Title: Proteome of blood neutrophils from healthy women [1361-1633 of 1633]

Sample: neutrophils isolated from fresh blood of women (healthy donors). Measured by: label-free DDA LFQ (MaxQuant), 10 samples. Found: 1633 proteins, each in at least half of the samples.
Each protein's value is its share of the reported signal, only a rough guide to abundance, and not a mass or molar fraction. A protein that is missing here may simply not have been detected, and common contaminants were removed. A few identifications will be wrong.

rank,symbol,accession,abundance (ppm),detected_in
1361,PLAA,Q9Y263,26,8/10
1362,VPS11,Q9H270,26,10/10
1363,FAM114A2,Q9NRY5,26,7/10
1364,PIK3CD,O00329,26,10/10
1365,CD101,Q93033,26,10/10
1366,OSBP,P22059,26,9/10
1367,RAC1/RAC3,P63000,26,7/10
1368,RAF1,P04049,26,9/10
1369,CNP,P09543,26,9/10
1370,CUL2,Q13617,26,10/10
1371,DGKA,P23743,26,8/10
1372,PTPN12,Q05209,26,7/10
1373,TLR2,O60603,26,7/10
1374,AP1S2,P56377,26,8/10
1375,USP7,Q93009,26,10/10
1376,EIF3G,O75821,25,5/10
1377,PTPRE,P23469,25,9/10
1378,SRSF9,Q13242,25,10/10
1379,EIF3D,O15371,25,5/10
1380,SUCLG1,P53597,25,10/10
1381,PSMD5,Q16401,25,10/10
1382,IKBKG,Q9Y6K9,25,8/10
1383,PLXNC1,O60486,25,9/10
1384,NT5DC1,Q5TFE4,25,8/10
1385,NIPSNAP3A,Q9UFN0,25,7/10
1386,APOH,P02749,25,9/10
1387,GAPVD1,Q14C86,25,9/10
1388,PGGT1B,P53609,25,9/10
1389,SYNE2,Q8WXH0,25,9/10
1390,PIP4K2A,P48426,25,8/10
1391,PSMD14,O00487,25,8/10
1392,ERLIN2,O94905,25,6/10
1393,ABCF1,Q8NE71,25,9/10
1394,PLG,P00747,25,9/10
1395,PAK1,Q13153,25,8/10
1396,UBA7,P41226,25,7/10
1397,AP1G2,O75843,24,6/10
1398,PPCS,Q9HAB8,24,10/10
1399,TXNDC5,Q8NBS9,24,10/10
1400,THEMIS2,Q5TEJ8,24,8/10
1401,FBL,P22087,24,7/10
1402,RGS14,O43566,24,10/10
1403,EIF3B,P55884,24,10/10
1404,MEFV,O15553,24,6/10
1405,GPS1,Q13098,24,10/10
1406,LSM8,O95777,24,5/10
1407,EPS15L1,Q9UBC2,24,10/10
1408,PARP1,P09874,24,5/10
1409,GTPBP1,O00178,24,8/10
1410,NUP210,Q8TEM1,24,10/10
1411,NDUFA4,O00483,24,8/10
1412,CYB5R1,Q9UHQ9,23,7/10
1413,CTCF,P49711,23,6/10
1414,KHSRP,Q92945,23,9/10
1415,ARRB1,P49407,23,10/10
1416,ADK,P55263,23,7/10
1417,AP3D1,O14617,23,9/10
1418,DNPEP,Q9ULA0,23,7/10
1419,RPL4,P36578,22,6/10
1420,AGPS,O00116,22,10/10
1421,RAP1GAP2,Q684P5,22,9/10
1422,TCERG1,O14776,22,9/10
1423,DTYMK,P23919,22,6/10
1424,CP,P00450,22,7/10
1425,EIF1/EIF1B,P41567,22,8/10
1426,XPNPEP1,Q9NQW7,22,7/10
1427,CLIP1,P30622,22,10/10
1428,SNRPN/SNRPB,P63162,22,6/10
1429,AFM,P43652,22,9/10
1430,DAPK2,Q9UIK4,22,8/10
1431,TAP2,Q03519,22,6/10
1432,MGST1,P10620,22,5/10
1433,MANBA,O00462,22,6/10
1434,DPYD,Q12882,22,9/10
1435,EEF1E1,O43324,21,7/10
1436,AP3M1,Q9Y2T2,21,10/10
1437,STAT6,P42226,21,9/10
1438,NDUFS6,O75380,21,7/10
1439,EIF5,P55010,21,9/10
1440,TBC1D10B,Q4KMP7,21,8/10
1441,BICD2,Q8TD16,21,9/10
1442,SORD,Q00796,21,6/10
1443,CNBP,P62633,21,6/10
1444,PPP2R2A/PPP2R2C,P63151,21,6/10
1445,ATP6V0A1,Q93050,21,7/10
1446,MAGT1,Q9H0U3,21,6/10
1447,CHMP6,Q96FZ7,21,5/10
1448,VPS18,Q9P253,21,9/10
1449,AGFG1,P52594,21,5/10
1450,DSP,P15924,21,10/10
1451,GAA,P10253,21,8/10
1452,BCAP29,Q9UHQ4,20,6/10
1453,C9,P02748,20,8/10
1454,EEFSEC,P57772,20,5/10
1455,NPLOC4,Q8TAT6,20,6/10
1456,GMDS,O60547,20,8/10
1457,FKBP5,Q13451,20,7/10
1458,EIF6,P56537,20,6/10
1459,CERT1,Q9Y5P4,20,8/10
1460,GMPPA,Q96IJ6,20,9/10
1461,RPS12,P25398,20,7/10
1462,SEC63,Q9UGP8,20,8/10
1463,SARNP,P82979,20,6/10
1464,RBM12,Q9NTZ6,20,7/10
1465,RANBP2,P49792,20,6/10
1466,RPL26L1/RPL26,Q9UNX3,20,6/10
1467,STX7,O15400,20,7/10
1468,LRCH4,O75427,20,6/10
1469,UCHL5,Q9Y5K5,19,7/10
1470,CSNK2A3/CSNK2A1,Q8NEV1,19,6/10
1471,SRPK2,P78362,19,10/10
1472,SNRPA1,P09661,19,6/10
1473,SERPINB8,P50452,19,5/10
1474,DDAH2,O95865,19,10/10
1475,ADPRS,Q9NX46,19,7/10
1476,AIP,O00170,19,6/10
1477,GLTP,Q9NZD2,19,6/10
1478,FH,P07954,19,6/10
1479,SAMHD1,Q9Y3Z3,19,8/10
1480,CPT1A,P50416,19,9/10
1481,PCYT1A,P49585,19,7/10
1482,FCGR2A/FCGR2C,P12318,19,6/10
1483,SERPIND1,P05546,18,6/10
1484,SCRN1,Q12765,18,8/10
1485,CCDC22,O60826,18,9/10
1486,LARS1,Q9P2J5,18,9/10
1487,PPIP5K2,O43314,18,10/10
1488,ABR,Q12979,18,9/10
1489,GOLGA7,Q7Z5G4,18,5/10
1490,CRYZ,Q08257,18,5/10
1491,GART,P22102,18,5/10
1492,CD14,P08571,18,7/10
1493,SERPING1,P05155,18,5/10
1494,EIF2S2,P20042,18,7/10
1495,CPSF6,Q16630,18,6/10
1496,SYNJ1,O43426,18,6/10
1497,KPNA4,O00629,18,5/10
1498,TAP1,Q03518,18,7/10
1499,HNRNPH2,P55795,17,6/10
1500,GMPS,P49915,17,7/10
1501,PSIP1,O75475,17,5/10
1502,SRPRA,P08240,17,6/10
1503,FGD4,Q96M96,17,6/10
1504,PPA2,Q9H2U2,17,6/10
1505,HMGA1,P17096,17,5/10
1506,DCTN4,Q9UJW0,17,6/10
1507,ZNF787,Q6DD87,17,7/10
1508,UQCRFS1/UQCRFS1P1,P47985,17,6/10
1509,CTBP1,Q13363,17,6/10
1510,AGO1/AGO3,Q9UL18,16,8/10
1511,ARSB,P15848,16,5/10
1512,SMARCE1,Q969G3,16,8/10
1513,ISG20,Q96AZ6,16,5/10
1514,ITSN2,Q9NZM3,16,8/10
1515,CD33,P20138,16,6/10
1516,PHKA2,P46019,16,7/10
1517,FHL3,Q13643,16,6/10
1518,DDX46,Q7L014,16,8/10
1519,RANGAP1,P46060,16,7/10
1520,ARPC1A,Q92747,16,5/10
1521,LILRB3,O75022,16,7/10
1522,PEX11B,O96011,16,6/10
1523,XPO7,Q9UIA9,16,8/10
1524,DLST,P36957,16,7/10
1525,SUPT5H,O00267,16,7/10
1526,GLYR1,Q49A26,16,5/10
1527,NUP37,Q8NFH4,15,8/10
1528,SCRN2,Q96FV2,15,6/10
1529,PFAS,O15067,15,6/10
1530,SIGLEC9,Q9Y336,15,7/10
1531,STK24,Q9Y6E0,15,5/10
1532,DOCK5,Q9H7D0,15,7/10
1533,POLR2H,P52434,15,7/10
1534,WDR44,Q5JSH3,15,8/10
1535,THRAP3,Q9Y2W1,15,5/10
1536,PCNA,P12004,15,7/10
1537,DDX5,P17844,15,6/10
1538,SRPK1,Q96SB4,15,5/10
1539,DAGLB,Q8NCG7,15,7/10
1540,RPA2,P15927,15,5/10
1541,FAM120A,Q9NZB2,15,5/10
1542,ELMO2,Q96JJ3,15,6/10
1543,FKBP4,Q02790,15,7/10
1544,NCBP1,Q09161,15,5/10
1545,MINDY1,Q8N5J2,15,6/10
1546,EXOC4,Q96A65,15,9/10
1547,ARHGAP26,Q9UNA1,15,5/10
1548,SRP72,O76094,15,8/10
1549,WASHC4,Q2M389,14,5/10
1550,TTC1,Q99614,14,6/10
1551,SMU1,Q2TAY7,14,5/10
1552,STX4,Q12846,14,7/10
1553,NOMO3/NOMO1/NOMO2,P69849,14,7/10
1554,COPG2,Q9UBF2,14,6/10
1555,STT3B,Q8TCJ2,14,6/10
1556,USP47,Q96K76,14,7/10
1557,RBPJ,Q06330,14,7/10
1558,MAP1S,Q66K74,14,5/10
1559,OTULINL,Q9NUU6,14,5/10
1560,SCAMP1,O15126,14,5/10
1561,STING1,Q86WV6,13,6/10
1562,NUDT4/NUDT4B/NUDT11/…,Q9NZJ9,13,6/10
1563,DDX19A/DDX19B,Q9NUU7,13,7/10
1564,SUPT16H,Q9Y5B9,13,8/10
1565,PTGR1,Q14914,13,5/10
1566,MACROH2A2,Q9P0M6,13,8/10
1567,LY75,O60449,13,5/10
1568,MIA3,Q5JRA6,13,5/10
1569,ZNF207,O43670,13,6/10
1570,LRPAP1,P30533,13,5/10
1571,SF1,Q15637,13,6/10
1572,TRAPPC13,A5PLN9,13,7/10
1573,MAP7D1,Q3KQU3,13,5/10
1574,TOR4A,Q9NXH8,13,6/10
1575,GALE,Q14376,13,7/10
1576,RNF213,Q63HN8,12,5/10
1577,LAIR1/LAIR2,Q6GTX8,12,7/10
1578,DAD1,P61803,12,7/10
1579,UFD1,Q92890,12,5/10
1580,UQCRH/UQCRHL,P07919,12,6/10
1581,SRGN,P10124,12,6/10
1582,PAFAH1B3,Q15102,12,5/10
1583,TMT1A,Q9H8H3,12,7/10
1584,NAA15,Q9BXJ9,12,5/10
1585,FAM98B,Q52LJ0,12,7/10
1586,VPS33A,Q96AX1,12,7/10
1587,CD37,P11049,12,5/10
1588,OTULIN,Q96BN8,12,5/10
1589,TSPAN14,Q8NG11,12,5/10
1590,PRPSAP2,O60256,11,5/10
1591,ZMPSTE24,O75844,11,6/10
1592,CHUK,O15111,11,6/10
1593,RAB3GAP1,Q15042,11,6/10
1594,PIN4,Q9Y237,11,6/10
1595,ABHD10,Q9NUJ1,11,6/10
1596,PEPD,P12955,11,6/10
1597,PARP4,Q9UKK3,11,5/10
1598,ACIN1,Q9UKV3,11,6/10
1599,ARFGEF1,Q9Y6D6,11,7/10
1600,NOP56,O00567,10,5/10
1601,MYO5A,Q9Y4I1,10,6/10
1602,GSK3A,P49840,10,5/10
1603,YKT6,O15498,10,5/10
1604,NUP155,O75694,10,5/10
1605,ERMP1,Q7Z2K6,10,7/10
1606,FARSA,Q9Y285,10,6/10
1607,KIF1B,O60333,10,5/10
1608,LHPP,Q9H008,10,5/10
1609,MIA2,Q96PC5,10,5/10
1610,IKBKB,O14920,9.9,5/10
1611,THOP1,P52888,9.9,6/10
1612,EHD4,Q9H223,9,6/10
1613,OPA1,O60313,9,5/10
1614,SYPL1,Q16563,9,5/10
1615,MX2,P20592,8.7,6/10
1616,HERC4,Q5GLZ8,8.7,6/10
1617,RANBP3,Q9H6Z4,8.7,5/10
1618,TRAPPC1,Q9Y5R8,8.7,5/10
1619,ZNF22,P17026,8.5,5/10
1620,BMX,P51813,8.4,5/10
1621,ACP3,P15309,8.1,5/10
1622,CAPRIN1,Q14444,8,5/10
1623,CPSF7,Q8N684,8,6/10
1624,PNPO,Q9NVS9,7.9,6/10
1625,SNAP23,O00161,7.8,5/10
1626,MLEC,Q14165,7.5,5/10
1627,RRBP1,Q9P2E9,7.5,5/10
1628,RTCA,O00442,6.8,5/10
1629,NAA10,P41227,6.7,6/10
1630,TRAPPC8,Q9Y2L5,6,5/10
1631,ATP11A,P98196,5.9,5/10
1632,ACOT9,Q9Y305,5.6,5/10
1633,IFIT1,P09914,5.6,5/10